# Heart proteome of Ant1 knockout versus wild-type mice

Hearts of mice lacking Ant1 (Slc25a4), the heart and skeletal muscle isoform of the mitochondrial ADP/ATP translocator, were compared with wild-type C57BL/6J hearts by label-free mass spectrometry. Without Ant1 the heart cannot efficiently export ATP from mitochondria, and the mice develop a mitochondrial cardiomyopathy with compensatory mitochondrial proliferation.

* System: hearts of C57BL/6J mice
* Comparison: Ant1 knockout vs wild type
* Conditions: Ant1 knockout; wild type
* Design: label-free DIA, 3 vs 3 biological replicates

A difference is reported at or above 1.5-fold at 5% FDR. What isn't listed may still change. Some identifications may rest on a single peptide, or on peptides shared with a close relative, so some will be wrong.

Of 819 proteins tested, 41 were higher and 39 lower in “Ant1 knockout” than in “wild type”.

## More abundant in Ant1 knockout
* Ankrd29 Ankyrin repeat domain 29 [A0A3Q4EGJ3]: 9×
* Dock10 Dedicator of cytokinesis protein 10 [Q8BZN6]: 6.5×
* Echdc2 Enoyl-CoA hydratase domain-containing protein 2, mitochondrial [Q3TLP5]: 5.2×
* Col6a1 Collagen alpha-1(VI) chain [Q04857]: 4.9×
* Col6a2 Collagen alpha-2(VI) chain [Q02788]: 4.6×
* Atad3a ATPase family AAA domain-containing protein 3A [Q925I1]: 3.7×
* H1-0 Histone H1.0 [P10922]: 3.1×
* Ttn Titin [A2ASS6]: 2.8×
* Acsf2 Medium-chain acyl-CoA ligase ACSF2, mitochondrial [Q8VCW8]: 2.6×
* Col6a3 Collagen, type VI, alpha 3 [A0A087WS16]: 2.5×
* Gsn Gelsolin [P13020]: 2.5×
* Apool MICOS complex subunit Mic27 [Q78IK4]: 2.4×
* Vps13c Intermembrane lipid transfer protein VPS13C [Q8BX70]: 2.2×
* Nek1 Serine/threonine-protein kinase Nek1 [P51954]: 2.2×
* Endog Endonuclease G, mitochondrial [O08600]: 2.2×
* Aifm1 Apoptosis-inducing factor 1, mitochondrial [Q9Z0X1]: 2.2×
* Letm1 Mitochondrial proton/calcium exchanger protein [Q9Z2I0]: 2.1×
* H1-4 Histone H1.4 [P43274]: 2×
* Lrpprc Leucine-rich PPR motif-containing protein, mitochondrial [Q6PB66]: 2×
* Ugp2 UTP--glucose-1-phosphate uridylyltransferase [Q91ZJ5]: 2×
* Atp5f1d ATP synthase F(1) complex subunit delta, mitochondrial [Q9D3D9]: 2×
* Phb1 Prohibitin 1 [P67778]: 1.9×
* Rasal3 RAS protein activator like-3 [Q8C2K5]: 1.9×
* Ak3 GTP:AMP phosphotransferase AK3, mitochondrial [Q9WTP7]: 1.9×
* Vdac2 Non-selective voltage-gated ion channel VDAC2 [Q60930]: 1.9×
* Hspe1 10 kDa heat shock protein, mitochondrial [Q64433]: 1.9×
* Atp5f1c ATP synthase F(1) complex subunit gamma, mitochondrial [Q91VR2]: 1.9×
* Mtco2 Cytochrome c oxidase subunit 2 [P00405]: 1.8×
* Prdx3 Thioredoxin-dependent peroxide reductase, mitochondrial [P20108]: 1.7×
* Hsd17b10 3-hydroxyacyl-CoA dehydrogenase type-2 [O08756]: 1.7×
* Uqcrfs1 Cytochrome b-c1 complex subunit Rieske, mitochondrial [Q9CR68]: 1.7×
* Uqcr10 Cytochrome b-c1 complex subunit 9 [Q8R1I1]: 1.6×
* Eci1 Enoyl-CoA delta isomerase 1, mitochondrial [P42125]: 1.6×
* Idh3g Isocitrate dehydrogenase [NAD] subunit gamma 1, mitochondrial [P70404]: 1.6×
* Ckmt2 Creatine kinase S-type, mitochondrial [Q6P8J7]: 1.5×
* Vdac1 Non-selective voltage-gated ion channel VDAC1 [Q60932]: 1.5×

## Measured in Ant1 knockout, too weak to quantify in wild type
* Tpr Nucleoprotein TPR [F6ZDS4]: 3/3 replicates
* Cpsf1 Cleavage and polyadenylation specificity factor subunit 1 [Q9EPU4]: 3/3 replicates
* Tdrd7 Tudor domain-containing protein 7 [Q8K1H1]: 3/3 replicates
* Col1a2 Collagen alpha-2(I) chain [Q01149]: 3/3 replicates
* Col1a1 Collagen alpha-1(I) chain [P11087]: 3/3 replicates

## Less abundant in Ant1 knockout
* Ndufa3 NADH dehydrogenase [ubiquinone] 1 alpha subcomplex subunit 3 [Q9CQ91]: 8.3×
* Hhatl Protein-cysteine N-palmitoyltransferase HHAT-like protein [Q9D1G3]: 6.9×
* Ighg1 Ig gamma-1 chain C region secreted form [P01868]: 4.7×
* Fhl2 Four and a half LIM domains protein 2 [O70433]: 4.5×
* Mtnd1 NADH-ubiquinone oxidoreductase chain 1 [P03888]: 4.5×
* Ndufb1 NADH dehydrogenase [ubiquinone] 1 beta subcomplex subunit 1 [P0DN34]: 4.3×
* Ces1d Carboxylesterase 1D [Q8VCT4]: 3.9×
* Msn Moesin [P26041]: 3.9×
* Ndufb9 NADH dehydrogenase [ubiquinone] 1 beta subcomplex subunit 9 [Q9CQJ8]: 3.3×
* Igkc Immunoglobulin kappa constant [P01837]: 3.3×
* Gc Vitamin D-binding protein [P21614]: 3.2×
* Rps24 Small ribosomal subunit protein eS24 [P62849]: 3×
* Ndufa10 NADH dehydrogenase [ubiquinone] 1 alpha subcomplex subunit 10, mitochondrial [Q99LC3]: 3×
* Actg2 Actin, gamma-enteric smooth muscle [P63268]: 2.8×
* Ndufb8 NADH dehydrogenase [ubiquinone] 1 beta subcomplex subunit 8, mitochondrial [Q9D6J5]: 2.6×
* Ighm Immunoglobulin heavy constant mu [P01872]: 2.6×
* Ndufa7 NADH dehydrogenase [ubiquinone] 1 alpha subcomplex subunit 7 [Q9Z1P6]: 2.4×
* Hpx Hemopexin [Q91X72]: 2.2×
* Serpina1d Alpha-1-antitrypsin 1-4 [Q00897]: 2.1×
* Myoz2 Myozenin-2 [Q9JJW5]: 2×
* Pygm Glycogen phosphorylase, muscle form [Q9WUB3]: 2×
* Vim Vimentin [P20152]: 2×
* Ak1 Adenylate kinase isoenzyme 1 [Q9R0Y5]: 1.9×
* Ndufa9 NADH dehydrogenase [ubiquinone] 1 alpha subcomplex subunit 9, mitochondrial [Q9DC69]: 1.9×
* Gstm1 Glutathione S-transferase Mu 1 [P10649]: 1.8×
* Tnnt2 Troponin T, cardiac muscle [P50752]: 1.8×
* Nppa Natriuretic peptides A [P05125]: 1.8×
* Ndufa8 NADH dehydrogenase [ubiquinone] 1 alpha subcomplex subunit 8 [Q9DCJ5]: 1.7×
* Myl4 Myosin light chain 4 [P09541]: 1.7×
* Ldha L-lactate dehydrogenase A chain [P06151]: 1.7×
* Apoa1 Apolipoprotein A-I [Q00623]: 1.6×
* Ndufv1 NADH dehydrogenase [ubiquinone] flavoprotein 1, mitochondrial [Q91YT0]: 1.5×
* Alb Albumin [P07724]: 1.5×
* Ndufs3 NADH dehydrogenase [ubiquinone] iron-sulfur protein 3, mitochondrial [Q9DCT2]: 1.5×

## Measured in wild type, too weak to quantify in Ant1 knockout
* Slc25a4 ADP/ATP translocase 1 [P48962]: 3/3 replicates
* Mylk3 Myosin light chain kinase 3 [Q3UIZ8]: 3/3 replicates
* Rap1a/Rap1b Ras-related protein Rap-1A [P62835]: 3/3 replicates
* Rps26 Small ribosomal subunit protein eS26 [P62855]: 3/3 replicates
* Stip1 Stress-induced-phosphoprotein 1 [Q60864]: 3/3 replicates

Many complex I subunits (Ndufa3, Ndufb1, Ndufb9, Mtnd1 and others) are lower in knockout hearts while several other mitochondrial proteins, including ATP synthase subunits, prohibitin and Lrpprc, are higher. Collagen chains of types I and VI rise, consistent with extracellular matrix remodelling in the diseased heart. The lower immunoglobulins, hemopexin, vitamin D-binding protein and apolipoprotein A-I may partly reflect differing blood content of the hearts.